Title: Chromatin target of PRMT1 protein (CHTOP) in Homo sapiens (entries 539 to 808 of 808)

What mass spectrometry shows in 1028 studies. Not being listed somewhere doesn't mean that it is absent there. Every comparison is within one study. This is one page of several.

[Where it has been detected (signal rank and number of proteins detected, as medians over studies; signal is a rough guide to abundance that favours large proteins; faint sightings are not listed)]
pancreatic duct-like organoids: rank 2800 of 5200 (2 studies, 2700 to 2900)
NCI-H838 cells: rank 2200 of 3100 (1 study)
anterior lens capsule: rank 2900 of 5500 (1 study)
pheochromocytoma cells: rank 2400 of 3600 (1 study)
aortic smooth muscle cells: rank 2900 of 5300 (1 study)
A-498 cells: rank 2900 of 5300 (2 studies, 1900 to 3900)
HCCLM3 cells: rank 3000 of 5800 (1 study)
colorectal tumor: rank 3300 of 7000 (2 studies, 2500 to 4200)
Burkitt lymphoma tumor: rank 2800 of 4900 (1 study)
T47D cells: rank 2900 of 5300 (4 studies, 2300 to 3100)
HFFF-TERT fibroblasts (Homo sapiens with human cytomegalovirus): rank 3000 of 5800 (1 study)
cancer-associated fibroblasts: rank 3300 of 6700 (2 studies, 2700 to 3900)
colon: rank 2700 of 4400 (3 studies, 1000 to 2800)
K029A cells: rank 3300 of 6600 (1 study)
macrophages: rank 2500 of 3900 (1 study)
2-cell embryo: rank 3100 of 6100 (1 study)
ovarian clear cell carcinoma cells: rank 3200 of 6100 (1 study)
kidney tubular epithelial cells: rank 3900 of 9200 (1 study)
THP-1 cells (Homo sapiens with Semliki Forest virus): rank 2900 of 4900 (1 study)
HaCaT cells (Homo sapiens with Human alphaherpesvirus 1): rank 3100 of 5800 (1 study)
testis: rank 3100 of 5700 (1 study)
cerebral cortex: rank 2500 of 3700 (1 study)
iPSC-derived microglia: rank 3300 of 6500 (3 studies, 740 to 3600)
Mast97 cells: rank 3900 of 8700 (1 study)
1BR3-hTERT cells: rank 3500 of 7400 (1 study)
pancreatic tumor: rank 3800 of 8200 (2 studies, 3700 to 3800)
bone marrow plasma cells: rank 2600 of 3900 (1 study)
A673 cells: rank 3200 of 5900 (2 studies, 2100 to 4400)
SUM159PT cells: rank 3100 of 5600 (6 studies, 880 to 3600)
iPSC-derived endothelial cells: rank 3500 of 6700 (1 study)
Ewing sarcoma xenograft tumors (Homo sapiens with Mus musculus): rank 3200 of 5600 (1 study)
SW1463 cells: rank 3900 of 8600 (1 study)
cancer cell lines: rank 3500 of 6900 (2 studies, 3400 to 3600)
coronary artery endothelial cells: rank 2900 of 4800 (1 study)
BT-474 cells: rank 3200 of 5800 (4 studies, 1800 to 3900)
U1 cells (Homo sapiens with Human immunodeficiency virus 1): rank 3400 of 6400 (1 study)
SiHa cells (Homo sapiens with Human papillomavirus type 16): rank 2700 of 3900 (1 study)
Hep3B2.1-7 cells: rank 3500 of 6600 (1 study)
granulosa cells: rank 2800 of 4200 (2 studies, 1700 to 3900)
metastatic pancreatic ductal adenocarcinoma tumor: rank 3600 of 7000 (1 study)
MCF7 and T47D cells: rank 3700 of 7400 (1 study)
cultured breast cell line: rank 3700 of 6900 (1 study)
germinal vesicle oocytes: rank 3400 of 6000 (1 study)
VL-17A cells: rank 3500 of 6100 (1 study)
lymphoma cell lines: rank 4300 of 9100 (1 study)
THP-1 macrophages (Homo sapiens with Vaccinia virus): rank 3800 of 7200 (1 study)
HFFF2 cells (Homo sapiens with Human betaherpesvirus 5): rank 3700 of 6800 (1 study)
Huh7 cells (Homo sapiens with SARS coronavirus): rank 3600 of 6500 (1 study)
PEO1 cells: rank 3600 of 6300 (1 study)
white matter: rank 3800 of 6900 (1 study)
left atrium: rank 3300 of 5300 (1 study)
A549 cells (Homo sapiens with Simian adenovirus Y25 with Severe acute respiratory syndrome coronavirus 2): rank 3700 of 6400 (1 study)
KMS-34 cells: rank 3200 of 4700 (1 study)
colon goblet cells: rank 3800 of 6800 (1 study)
iPSC-derived macrophages: rank 4000 of 7200 (2 studies, 3000 to 4900)
perirhinal cortex: rank 3300 of 4900 (1 study)
pancreatic islets: rank 3200 of 4700 (3 studies, 2400 to 3200)
SNU-423 cells: rank 3900 of 6600 (1 study)
transplanted colon organoids: rank 3300 of 4700 (1 study)
IGROV1 cells: rank 3500 of 5200 (1 study)
MDA-MB-231-LM2 cells: rank 3600 of 5600 (1 study)
LM2 cells: rank 4200 of 7400 (1 study)
gingival fibroblasts (Homo sapiens with Human alphaherpesvirus 1): rank 3500 of 5200 (1 study)
KURAMOCHI cells: rank 3500 of 5100 (1 study)
stem cell-derived cerebral organoids: rank 3700 of 5600 (1 study)
GAMG cells: rank 4200 of 7000 (2 studies, 3400 to 4900)
liver metastasis: rank 4200 of 7000 (1 study)
HPAC cells: rank 4000 of 6100 (1 study)
blastocyst: rank 3800 of 5800 (1 study)
DKFZ-BT66 cells: rank 3900 of 5700 (1 study)
fibroblasts (Homo sapiens with Murine respirovirus): rank 4400 of 7300 (1 study)
TIG-3 cells: rank 4200 of 6700 (1 study)
A431 cells: rank 4100 of 6200 (2 studies, 2700 to 5400)
HFFF2 cells: rank 4300 of 6700 (1 study)
KM12SM cells: rank 4300 of 6700 (1 study)
hESC-derived organoids: rank 4500 of 7200 (1 study)
KM12C cells: rank 4600 of 6800 (1 study)
MEL202 R625G-DEG cells: rank 5000 of 7900 (1 study)
prefrontal cortex: rank 5400 of 8500 (1 study)

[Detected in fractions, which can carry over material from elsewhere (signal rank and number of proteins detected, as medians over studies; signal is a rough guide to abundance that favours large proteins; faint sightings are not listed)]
HEK293 cells, exported nanoparticle-condensate complexes: rank 69 of 2500 (1 study)
HEK293F cells, nucleus: rank 200 of 5100 (1 study)
MDA-MB-231 cells, nucleus: rank 240 of 4600 (1 study)
HEK293 cells, nucleoplasm: rank 290 of 3400 (1 study)
RS4;11 cells, cell surface: rank 130 of 570 (1 study)
coronary artery endothelial cells, nucleus: rank 190 of 1200 (1 study)
Huh7 cells, polysomes: rank 190 of 1100 (1 study)
foreskin fibroblasts, nucleus: rank 390 of 4500 (1 study)
kidney organoids, extracellular matrix: rank 390 of 3500 (1 study)
rhabdomyosarcoma cells, membranes: rank 440 of 4500 (1 study)
U2OS cells, chromatin: rank 460 of 4400 (2 studies, 250 to 680)
IMR-90 cells, insoluble fraction: rank 630 of 7300 (1 study)
Huh7 cells, polysomes (Homo sapiens with Poliovirus): rank 240 of 990 (1 study)
SU-DHL-5 cells, chromatin: rank 500 of 3400 (1 study)
REH cells, nucleus: rank 320 of 1400 (1 study)
HAP1 cells, nucleus: rank 440 of 2400 (1 study)
fetal cortex cerebroids, soluble ECM fraction: rank 490 of 2800 (1 study)
HEK293 cells, chromatin: rank 680 of 4500 (1 study)
iPSC-derived cardiac fibroblast matrix, decellularized extracellular matrix: rank 800 of 5700 (1 study)
HEK293 cells, polysome fractions 11-20: rank 520 of 2300 (1 study)
U2OS cells, microtubule-enriched residue: rank 580 of 2800 (1 study)
U2OS cells, nucleus: rank 460 of 1600 (1 study)
AMO-1 cells, cell surface: rank 630 of 2800 (2 studies, 430 to 840)
KBM-7 cells, chromatin: rank 720 of 3200 (1 study)
HEK293 cells, polysome fractions 9-10: rank 700 of 2900 (1 study)
MIA PaCa-2 cells, membranes: rank 620 of 2300 (1 study)
HEK293 cells, Sarkosyl-soluble fraction: rank 770 of 3300 (1 study)
NGP cells, plasma membrane: rank 1000 of 5500 (1 study)
kidney organoids, cellular fraction: rank 900 of 4100 (1 study)
RPE1 cells, chromatin: rank 960 of 4600 (1 study)
MM.1S cells, cell surface: rank 870 of 2900 (1 study)
NCCIT cells, membranes: rank 980 of 3400 (1 study)
cerebral cortex, microvessels: rank 1500 of 6100 (1 study)

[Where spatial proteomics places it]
nucleus: NCI-H1568 cells, NCI-H1975 cells, NCI-H2009 cells, NCI-H727 cells, U2OS cells, HEK293 cells, iNeurons
nucleus, including nucleolus: HCC827 cells, MCF7 cells, NCI-H322 cells, U251 cells

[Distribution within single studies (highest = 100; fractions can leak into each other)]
HCC1187 cells 100, MCF7 cells 71, HCC1937 cells 71, HCC1954 cells 71, down to SK-BR-3 cells 53
UT-7 cells 100, OCI-AML2 cells 90, HEL92.1.7 cells 89, U-937 cells 88, down to HL-60 cells 27
A375 cells 100, G-361 cells 93, RPMI-7951 cells 77, SH-4 cells 49, down to SK-MEL-3 cells 40
induced pluripotent stem cells 100, iPSC-derived endothelial cells 32, HUVEC 30
PLC/PRF/5 cells 100, SNU-182 cells 99, HLF cells 56, Hep3B cells 51, down to HuH-6 cells 18
SW1990 cells 100, Panc 10.05 cells 87, PANC-1 cells 70, AsPC-1 cells 51, down to HPAC cells 44
NBL-S cells 100, SH-SY5Y cells 40, NLF cells 33
fractions of neural stem cells: nucleus 100, whole 33, cytosol 19

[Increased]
human A549 cells | NS1 G184R vs NS1 G184 virus (S103/I106 background) | 2.2× (n=6)
human A549 cells | NS1 G184R vs NS1 G184 virus (F103/M106 background) | 3.4× (n=6)
human A549-ACE2 cells | tubercidin vs DMSO, SARS-CoV infected | 1.9× (n=4)
human A549-ACE2 cells | tubercidin vs DMSO, SARS-CoV-2 infected | 1.7× (n=4)
surgically resected breast tissue from patients with triple-negative breast cancer | triple-negative breast tumor vs matched adjacent non-tumor tissue | 3.1× (n=9)
human cultured cells | cysteine vs untreated | 2× (n=3)
laser-microdissected epithelial cells from human fallopian tube lesions and high-grade serous carcinoma | invasive carcinoma vs FOXJ1-negative epithelium | 1.5× (n=6)
human HEK293 cells | MRPS27 knockout vs wild type | 1.8× (n=4)
human HMC3 microglial cells | narciclasine (24 h) vs DMSO | 1.6× (n=3)
human HT-29 colorectal adenocarcinoma cells | 25 µM mitragynine (24 h) vs DMSO vehicle | 1.9× (n=5)
human HT-29 colorectal adenocarcinoma cells | 50 µM mitragynine (24 h) vs DMSO vehicle | 2.8× (n=5)
proliferative early-passage human IMR90 lung fibroblasts | DMAG-17 (3 days) vs untreated | 1.5× (n=3)
human induced pluripotent stem cells 201B7 vs human dermal fibroblasts HDF1388 in culture | iPSC 201B7 vs parental dermal fibroblasts | 2.4× (n=3)
human NGN3-inducible iPSC-derived neurons (NGN3m line) differentiated in culture | day 5 vs day 0 of doxycycline-induced NGN3 differentiation | 1.9× (n=3)
human K562 cells with SNORD127 gene inactivated | PMA vs untreated, in SNORD127-inactivated cells | 1.9× (n=3)
human K562 cells with SNORD98 gene inactivated | PMA vs untreated, in SNORD98-inactivated cells | 1.8× (n=4)
immortalized human KM155C25 skeletal muscle satellite cells | differentiation day 1 (24 h) vs proliferating myoblasts (day -1) | 1.3× (n=3)
liver tissue from patients with hepatocellular carcinoma | hepatocellular carcinoma tumor vs adjacent non-tumor tissue | 2.2× (n=124)
formalin-fixed paraffin-embedded liver tissue from patients with hepatocellular carcinoma | lymphocyte-rich hepatocellular carcinoma vs adjacent normal tissue | 1.8× (n=13)
human MCF-7 breast cancer cells | FGF2 (24 h) vs control | 1.8× (n=3)
WHO grade I meningioma tumour tissue from patients | formalin-fixed paraffin-embedded vs fresh frozen preservation | 1.9× (n=8)
human MIA PaCa-2 pancreatic cancer cells | JPH203 vs untreated | 1.3× (n=3)
human NCI-H1944 lung adenocarcinoma cells | IFN-γ (48 h) vs no IFN-γ, both with negative control siRNA | 1.4× (n=3)
human OMM2.5 uveal melanoma cells expressing Cas9 with a doxycycline-inducible CDS2 sgRNA | doxycycline-induced CDS2 knockout vs DMSO vehicle | 1.4× (n=3)
human PANC-1 pancreatic cancer cells | PRLX-93936 (500 nM, 10 h) vs DMSO | 1.8× (n=3)
formalin-fixed paraffin-embedded pancreas tissue from people | acinar cell carcinoma vs normal | 1.5× (n=9)
formalin-fixed paraffin-embedded pancreas tissue from people | pancreatoblastoma vs normal | 2.1× (n=9)
post-mortem middle temporal lobe grey matter from human donors | early-onset Alzheimer's disease vs age-matched cognitively unimpaired younger controls | 1.5× (n=11)

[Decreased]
human A549 cells | PR8 wild-type influenza A virus infection vs mock | 1.9× (n=6)
human A549 cells | PR8 virus with NS1 F103/M106 infection vs mock | 4× (n=6)
primary B cells isolated from human peripheral blood and cultured | EBV infection (4 days) vs uninfected | 1.7× (n=3)
primary B cells isolated from human peripheral blood and cultured | EBV infection (7 days) vs uninfected | 1.7× (n=3)
primary B cells isolated from human peripheral blood and cultured | EBV infection (14 days) vs uninfected | 1.7× (n=3)
primary B cells isolated from human peripheral blood and cultured | EBV infection (28 days) vs uninfected | 1.7× (n=3)
brain organoids derived from human induced pluripotent stem cells | prototypic OROV BeAn infection vs mock | 15× (n=3)
brain organoids derived from human induced pluripotent stem cells | novel reassortant OROV infection vs mock | 18× (n=3)
human cerebral organoids derived from stem cells | day 120 vs day 0 of differentiation | 1.4× (n=4)
human gingival fibroblasts cultured in vitro | HSV-1 infection 36 h vs 0 h | 1.5× (n=3)
human gingival fibroblasts cultured in vitro | HSV-1 infection 48 h vs 0 h | 1.6× (n=3)
patient-derived GNS166 glioma stem cells cultured as adherent neural stem cell cultures | 5 µM FRB44 vs untreated | 1.6× (n=4)
human induced pluripotent stem cells undergoing hepatogenic differentiation | day 12 of hepatogenic differentiation vs day 0 undifferentiated | 1.5× (n=4)
human Huh7 hepatoma cells | SARS-CoV infection (24 h) vs mock | 1.6× (n=3)
human Huh7 hepatoma cells | SARS-CoV infection (48 h) vs mock | 1.7× (n=3)
NP-40-soluble fraction of human IMR90 lung fibroblasts | replicative senescent vs proliferative | 1.6× (n=4)
human hiPSC-derived Ngn2-induced neurons vs human hiPSCs | Ngn2-induced neurons (18 days) vs hiPSCs | 1.6× (n=2)
H9 human embryonic stem cells differentiating into induced neurons by NGN2 induction | day 1 vs day 0 of neuronal differentiation | 1.4× (n=2)
H9 human embryonic stem cells differentiating into induced neurons by NGN2 induction | day 2 vs day 0 of neuronal differentiation | 1.4× (n=2)
human iPSC-derived NGN2-induced glial-free excitatory neurons (igNeurons) differentiated from iPSCs | day 40 neurons vs undifferentiated iPSCs | 2.5× (n=3)
human iPSC-derived cardiomyocytes | day 60 vs day 5 of maturation, cTnC D65A mutant | 4.6× (n=3)
human iPSC-derived endothelial cells vs human induced pluripotent stem cells | iPSC-derived endothelial cells (day 21) vs undifferentiated iPSCs | 3.1× (n=3)
human KOLF2.1J iPSCs differentiated into neurons in culture | day 14 of neuronal differentiation vs undifferentiated iPSCs | 1.5× (n=5)
human KOLF2.1J iPSCs differentiated into neurons in culture | day 21 of neuronal differentiation vs undifferentiated iPSCs | 1.6× (n=5)
human iPSC-derived (KOLF2.1J) neurons differentiated for 21 days | H1N1 (MOI 5, 48 h) vs mock infection | 2.5× (n=3)
human iPSC-derived (KOLF2.1J) neurons differentiated for 21 days | H1N1 (MOI 5, 5 days) vs mock infection | 2.4× (n=3)
human iPSC-derived (KOLF2.1J) neurons differentiated for 21 days | HSV-1 (MOI 0.1, 5 days) vs mock infection | 2.6× (n=3)
human iPSC-derived (KOLF2.1J) neurons differentiated for 21 days | HSV-1 (MOI 1, 5 days) vs mock infection | 4.2× (n=3)
human Ff-I01 iPSCs differentiated into hepatocyte-like cells in 2D culture | day 21 of differentiation vs day 0 iPSCs | 1.5× (n=3)
NP-40-soluble proteins of human K562 cells | heat shock (0 h recovery) vs mock shock | 1.5× (n=3)
human KGN granulosa tumor cells | PUM2 siRNA vs non-targeting siRNA | 1.7× (n=3)
human LNCaP prostate cancer cells vs human RWPE-1 benign prostate epithelial cells | LNCaP prostate cancer cells vs benign RWPE-1 cells, both in MEM | 1.6× (n=3)
airway cells laser-microdissected from human lung tissue sections | fibrotic honeycomb airways vs non-fibrotic control airways | 1.8× (n=6)
human MDA-MB-231 breast cancer cells | palbociclib (7 days) vs DMSO, in serum-containing medium | 1.4× (n=2)
human MDA-MB-231 breast cancer cells | palbociclib (7 days) vs DMSO, serum-free medium for the last 24 h | 1.4× (n=3)
human MM.1S multiple myeloma cells | E14 (1 µM, 18 h) vs DMSO | 1.6× (n=4)
human MV4-11 leukemia cells | PROTAC 43 (100 nM, 5 h) vs DMSO | 1.5× (n=4)
human MV4-11 leukemia cells | PROTAC 5a1 plus PROTAC 43 (100 nM each, 5 h) vs DMSO | 1.6× (n=4)
human MV4-11 leukemia cells | PROTAC 43 pretreatment vs DMSO pretreatment, both followed by a1dj (10 nM, 2 h) | 1.6× (n=4)
human MV4-11 leukemia cells | PROTAC 5a1 plus PROTAC 43 pretreatment vs DMSO pretreatment, both followed by a1dj (10 nM, 2 h) | 1.5× (n=4)
human NCI-H510 small cell lung cancer cells with doxycycline-inducible ONECUT2 | ONECUT2 induction with doxycycline vs uninduced | 3× (n=4)
3D neural stem cell spheroids derived from human SBAD2 iPSCs by neural induction vs human SBAD2 induced pluripotent stem cells | day 21 neural stem cells vs day 0 iPSCs | 4.5× (n=5)
human OV231 ovarian cancer cells | wheldone (1 µM, 24 h) vs DMSO | 2.1× (n=3)
human OVCAR3 ovarian cancer cells | wheldone (1 µM, 24 h) vs DMSO | 1.6× (n=3)
pancreatic cells differentiated in vitro from human embryonic stem cell line HUES8 | day 59 duct-like organoids vs day 13 pancreatic progenitors | 1.5× (n=3)
human PaTu-8988T pancreatic cancer cells | 5 uM brequinar (24 h) vs DMSO | 1.6× (n=3)
human PC3 prostate cancer cells vs human RWPE-1 benign prostate epithelial cells | PC3 prostate cancer cells vs benign RWPE-1 cells, both in MEM | 2× (n=3)
human ReNcell neural stem cells differentiated into neurons | day 18 vs day 0 of neuronal induction, 3D culture | 2.5× (n=2)
human RPE1 cells arrested in G1 with palbociclib | palbociclib 6 days vs 2 days | 1.4× (n=3)
in vitro differentiated human SGBS adipocytes | 10 µM TBBPA vs DMSO (4 days) | 1.6× (n=4)
in vitro differentiated human SGBS adipocytes | 10 µM TBBPS vs DMSO (4 days) | 1.6× (n=4)
human SH-SY5Y neuroblastoma cells | heterozygous USP7 knockout vs wild type, undifferentiated | 1.6× (n=3)
human SH-SY5Y neuroblastoma cells | retinoic acid in 10% FBS for 6 days vs undifferentiated | 1.7× (n=3)
human SH-SY5Y neuroblastoma cells | retinoic acid in 3% FBS for 6 days vs undifferentiated | 1.8× (n=3)
human SH-SY5Y neuroblastoma cells | retinoic acid then retinoic acid plus TPA in 3% FBS for 6 days vs undifferentiated | 1.8× (n=3)
human SKOV3 ovarian cancer cells | PIK3R2 siRNA vs nonspecific siRNA | 2.1× (n=3)
intact dorsal forebrain-enriched telencephalic organoids grown from human H9 embryonic stem cells | day 60 vs day 40 | 1.3× (n=3)
human THP-1 cells | Semliki Forest virus infection vs mock | 3× (n=4)
human U1 promonocytic cells latently infected with HIV-1 | DON vs untreated | 1.3× (n=3)
human U1 promonocytic cells latently infected with HIV-1 | DON plus prostratin vs untreated | 1.3× (n=3)
human U937 promonocytic cells | DON vs untreated | 1.6× (n=3)
human U937 promonocytic cells | DON plus prostratin vs untreated | 1.4× (n=3)

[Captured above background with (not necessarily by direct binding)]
co-immunoprecipitations from human A549-ACE2 cells | anti-SND1 pull-down vs IgG, uninfected cells | 4.1× (n=2)
EdU-labelled chromatin pull-downs from human cultured cells | 1 µM EdU vs no EdU | quantified only in 1 µM EdU (n=3)
EdU-labelled chromatin pull-downs from human cultured cells | 50 µM EdU vs no EdU | quantified only in 50 µM EdU (n=3)
EdU-labelled chromatin pull-downs from human cultured cells | 10 µM EdU vs no EdU | quantified only in 10 µM EdU (n=3)
anti-GFP pull-downs from human cultured cells | GFP-TAF2-IDR pull-down vs control pull-down | 3.1× (n=4)
streptavidin pull-downs of biotinylated proteins from fixed human cultured cells | XIST RNA FISH+ labeling vs control | 2.7× (n=3)
streptavidin pull-downs from human cultured cells expressing BirA*-Flag fusions | PHB2-BirA*-Flag pull-down vs BirA*-Flag alone | 3.6× (n=3)
BioID streptavidin pull-downs of BirA*-ARGLU1 from human Flp-In T-REx 293 cells vs streptavidin pull-downs of BirA* control from human Flp-In T-REx 293 cells | BirA*-ARGLU1 pull-down vs BirA* alone, both vehicle-treated | 16× (n=2)
streptavidin BioID pull-downs from human HEK293 T-REx Flp-In cells | BirA*-ALKBH5 pull-down vs BirA* alone | 17× (n=3)
anti-IGF2BP3 or control IgG immunoprecipitates from human HCT116 cells | anti-IGF2BP3 pull-down vs control IgG, DMSO vehicle | 20× (n=3)
streptavidin pull-downs from human HCT116 cells | RPN11-tag pull-down vs untagged wild-type control, both crosslinked | 2.8× (n=2)
Strep-tag pull-downs from human HEK293 cells | One-STrEP-LGP2 pull-down vs One-STrEP-Cherry pull-down | 2.1× (n=3)
anti-FLAG immunoprecipitates from human HEK293 cells expressing FLAG-PYROXD1 vs anti-FLAG immunoprecipitates from human HEK293 cells (parental) | FLAG-PYROXD1 pull-down vs parental control, without NADP+ | 2.4× (n=3)
anti-FLAG immunoprecipitates from human HEK293 cells expressing FLAG-PYROXD1 vs anti-FLAG immunoprecipitates from human HEK293 cells (parental) | FLAG-PYROXD1 pull-down vs parental control, with NADP+ | 3× (n=3)
anti-FLAG pull-downs from human HEK-293 cells | full-length MAGOH pull-down vs anti-FLAG control | quantified only in MAGOH full length (n=3)
pull-downs with recombinant AMP-Rlig1 from lysates of human HEK293 Rlig1-knockout cells vs pull-downs with beads alone from lysates of human HEK293 Rlig1-knockout cells | AMP-Rlig1 pull-down vs bead control, menadione-treated cells | 5.5× (n=3)
endogenous immunopurifications from human HEK293A cells | YAP1 antibody IP in parental cells vs YAP1 antibody IP in YAP1 knockout cells | 3.3× (n=3)
Strep pull-downs from human HEK293T cells | Strep-Nsp8 (with Nsp7) pull-down vs mock-transfected control pull-down | quantified only in Strep-Nsp8 with Nsp7 (n=3)
streptavidin pull-downs of biotinylated proteins from human HEK293T cells expressing BioID-Myc constructs | BioID-Myc-EYA4 pull-down vs BioID-Myc alone | 2.7× (n=4)
anti-FLAG pull-downs from human HEK293T cells transiently transfected with 3xFLAG constructs | 3xFLAG-DIDO1 pull-down vs empty vector | 2.6× (n=3)
anti-FLAG pull-downs from human HEK293T cells transiently transfected with 3xFLAG constructs | 3xFLAG-DIDO3 pull-down vs empty vector | 2.3× (n=3)
anti-FLAG pull-downs from human HEK293T cells | induced MC089-FLAG pull-down vs empty vector pull-down | 2.9× (n=4)
GFP-trap pull-downs from human HEK293T cells | ERH-mTurquoise2 pull-down vs untransfected control pull-down | 3.4× (n=4)
lysates of interferon-treated, differentiated HBV-replicating HepG2H1.3 cells, pulled down with streptavidin beads | single-stranded DNA oligomer 035 pull-down vs beads only | 5× (n=4)
lysates of interferon-treated, differentiated HBV-replicating HepG2H1.3 cells, pulled down with streptavidin beads | double-stranded DNA oligomer 033 pull-down vs beads only | 2.5× (n=4)
lysates of interferon-treated, differentiated HBV-replicating HepG2H1.3 cells, pulled down with streptavidin beads | double-stranded DNA oligomer 034 pull-down vs beads only | 2.6× (n=4)
anti-HA pull-downs from human Huh7.5 hepatoma cells | HA-tagged IGF2BP2 pull-down vs empty-vector control pull-down, mock-infected | quantified only in IGF2BP2 mock (n=5)
anti-HA pull-downs from human Huh7.5 hepatoma cells | HA-tagged IGF2BP2 pull-down vs empty-vector control pull-down, Zika virus-infected | quantified only in IGF2BP2 ZIKV (n=5)
anti-GFP pull-downs from human iPSC-derived neurons | wild-type FUS-eGFP pull-down vs untargeted control pull-down | quantified only in FUS WT (n=3)
anti-GFP pull-downs from human iPSC-derived neurons | P525L FUS-eGFP pull-down vs untargeted control pull-down | quantified only in FUS P525L (n=3)
anti-FLAG pull-downs from human iPSC-derived neurons | FLAG-Tau V337M pull-down vs no-tag control | 3.6× (n=8)
co-immunoprecipitations from nuclear fractions of human LNCaP-AR cells | anti-BAF155 pull-down vs rabbit IgG control | quantified only in BAF155 LNCaP-AR (n=2)
human Group 3 medulloblastoma cells | NDP52 IP vs control IP, both irradiated | 5.2× (n=3)
RIME pull-downs from human OCI-Ly7 lymphoma cells | anti-BCOR pull-down vs rabbit IgG, DMSO-treated cells | 6.7× (n=4)
SMANTIS antisense-oligonucleotide pull-downs from UV-crosslinked human THP-1 monocytic cells | SMANTIS pulldown in NTC cells vs SMANTIS knockout cells | 3.1× (n=4)
anti-HA pull-downs of the chromatin fraction from human U2OS SPT6-AID cells | HA-RPB3 pull-down vs untagged control pull-down | 3× (n=3)
immunoprecipitates from human U2OS cells | MCL1 pull-down vs control IgG, in HUWE1 siRNA cells | quantified only in MCL1 IP, HUWE1 knockdown (n=3)
pull-downs from lysates of BRCA1-corrected human UWB1.289 ovarian cancer cells | MXP probe pull-down vs negative-control probe MXP-NC | quantified only in Corrected MXP (n=2)
RIME chromatin pull-downs from human VCaP cells | SUMO2/3 pull-down vs IgG control pull-down, vehicle-treated | 12× (n=3)

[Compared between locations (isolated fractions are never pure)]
Homo sapiens | embryonal carcinoma cells vs foreskin fibroblasts | 2× higher (n=3)
Homo sapiens CD4+ T cells | nucleus vs cytosol, resting cells | 8.4× higher (n=3)
Homo sapiens cultured cells | nucleus vs cytoplasm in mock-infected cells | 71× higher (n=4)
Homo sapiens | embryonic stem cells vs foreskin fibroblasts | 2× higher (n=3)
Homo sapiens | foreskin fibroblasts vs H9 embryonic stem cells | 1.4× lower (n=3)
Homo sapiens | foreskin fibroblasts vs HS980 embryonic stem cells | 1.5× lower (n=3)
Homo sapiens foreskin fibroblasts | nuclear vs cytoplasmic fraction, mock-infected | 23× higher (n=3)
Homo sapiens HEK293F cells | nuclear fraction vs cytoplasmic fraction | 140× higher (n=4)
Homo sapiens | HUVECs vs iPSCs | 3.4× lower (n=3)
human neural stem cells | nucleus vs whole cell input | 2.7× higher (n=4)
human neural stem cells | nucleus vs cytosol | 5.3× higher (n=4)
Homo sapiens | hSYN1::dTomato+ neurons vs SOX2::EGFP+ progenitors at day 40 | 1.3× higher (n=3)

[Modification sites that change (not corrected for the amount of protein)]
S40 phosphorylation (Q9Y3Y2): human cardiac myocytes (HCM) in culture | 10% serum (10 min) vs untreated | 2.1× higher (n=4)
S40 phosphorylation (Q9Y3Y2): human PANC-1 pancreatic carcinoma cells | vvDD-IL2 vaccinia virus infection vs mock | 1.7× higher (n=4)
T242 phosphorylation (Q9Y3Y2): human OVCAR5 ovarian cancer cells | cisplatin for 24 h vs untreated, V5 control cells | quantified only in V5 untreated (n=4)
T33 phosphorylation (Q9Y3Y2): human BL-2 Burkitt lymphoma cells | 30 min anti-IgM stimulation vs unstimulated, both with DMSO solvent | 1.4× lower (n=2)
T33 phosphorylation (Q9Y3Y2): human NCI-H358 lung cancer cells | MRTX1257 (24 h) vs DMSO | 1.3× lower (n=4)
T33 phosphorylation (Q9Y3Y2): human MIA PaCa-2 pancreatic cancer cells | MRTX1257 (24 h) vs DMSO | 1.3× lower (n=4)
T33 phosphorylation (Q9Y3Y2): human SW-480 colorectal adenocarcinoma cells | LB-100 (4 µM, 12 h) vs untreated | 2.4× higher (n=4)